Saccharomyces cerevisiae TMA16 Translation machinery-associated protein 16

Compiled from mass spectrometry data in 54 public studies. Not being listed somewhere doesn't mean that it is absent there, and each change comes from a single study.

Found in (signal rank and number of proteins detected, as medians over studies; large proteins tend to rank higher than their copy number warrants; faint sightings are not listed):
- cultured cells — #1500 of 3500 (48 studies, middle half 1100 to 1800)

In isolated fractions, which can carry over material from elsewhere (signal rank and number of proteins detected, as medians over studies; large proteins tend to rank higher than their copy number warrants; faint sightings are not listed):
- cultured cells, 78,000 g pellet — #650 of 2800 (1 study)

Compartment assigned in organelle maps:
- nucleus — yeast cells

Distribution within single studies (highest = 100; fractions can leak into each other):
- fractions of cultured cells: 78,000 g pellet 100, cytosol 40, 1,000 g pellet 38, 24,000 g pellet 35, down to 12,000 g pellet 22

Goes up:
- psr1 psr2 double deletion vs wild type [Saccharomyces cerevisiae P1 strain colonies grown 4 days on GMA medium]: 1.5-fold (n=3)
- 10 mM 3-AT (15 min) vs untreated, monosome fraction [sucrose gradient fractions of formaldehyde-crosslinked cytoplasmic extracts from Saccharomyces cerevisiae BY4741 cells]: 3.9-fold (n=4)
- 30 min recovery vs YPE growth, wild type [Saccharomyces cerevisiae cells]: 1.8-fold (n=3)
- 2 h recovery vs YPE growth, wild type [Saccharomyces cerevisiae cells]: 2.3-fold (n=3)
- pho81 deletion vs wild type, both under phosphate starvation [Saccharomyces cerevisiae W303-derived yeast cells]: 1.7-fold (n=3)

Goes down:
- tunicamycin (4 h) vs untreated [wild-type Saccharomyces cerevisiae cells grown in SCD medium]: 4.5-fold (n=4)
- tunicamycin (4 h) vs untreated, in rpn4 deletion cells [wild-type Saccharomyces cerevisiae cells grown in SCD medium]: 3.1-fold (n=4)
- 37 °C for 30 min then recovery at 25 °C vs 25 °C [soluble fraction of Saccharomyces cerevisiae cultures]: 3.1-fold (n=3)
- 42 °C for 30 min then recovery at 25 °C vs 25 °C [soluble fraction of Saccharomyces cerevisiae cultures]: 2-fold (n=3)
- nitrogen limitation (C/N 30) vs carbon limitation [Saccharomyces cerevisiae chemostat cultures at dilution rate 0.2 per hour]: 1.4-fold (n=2)
- nitrogen limitation (C/N 50) vs carbon limitation [Saccharomyces cerevisiae chemostat cultures at dilution rate 0.2 per hour]: 1.4-fold (n=2)
- 42 °C for 60 min vs 25 °C, wild type [Saccharomyces cerevisiae cells]: 2.7-fold (n=3)
- 42 °C for 60 min vs 25 °C, Hsf1-depleted Msn2/4-deleted cells [Saccharomyces cerevisiae cells]: 1.9-fold (n=3)
- 37 °C for 60 min vs 25 °C, Hsf1-depleted Msn2/4-deleted cells [Saccharomyces cerevisiae cells]: 1.9-fold (n=3)
- 42 °C for 30 min vs 25 °C, Hsf1-depleted Msn2/4-deleted cells [Saccharomyces cerevisiae anchor-away strain cells]: 1.8-fold (n=3)
- Hsf1 depletion with Msn2/Msn4 deletion vs control strain, at 42 °C for 30 min [Saccharomyces cerevisiae anchor-away strain cells]: 1.7-fold (n=3)
- 2 h glycerol at 37°C vs glucose, wild type [Saccharomyces cerevisiae BY4741 cells]: 1.7-fold (n=4)
- 8 mM DTT (2 h) vs untreated [whole-cell homogenate of Saccharomyces cerevisiae (strain SSY122) cells grown in SCD medium]: 1.7-fold (n=3)
- 2 ug/ml tunicamycin (3 h) vs untreated [whole-cell homogenate of Saccharomyces cerevisiae (strain SSY122) cells grown in SCD medium]: 2.6-fold (n=3)
- ethanol vs glucose as carbon source, wild type [Saccharomyces cerevisiae cells]: 2.1-fold (n=4)

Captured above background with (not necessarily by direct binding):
- Prp43-TAP pull-down vs untagged control pull-down [TAP pull-downs from Saccharomyces cerevisiae BY4741 cells grown in YPD]: 6.1-fold (n=4)
- Aim11-HA pull-down vs empty vector [anti-HA immunoprecipitates from isolated mitochondria of Saccharomyces cerevisiae]: quantified only in Aim11-HA (n=2)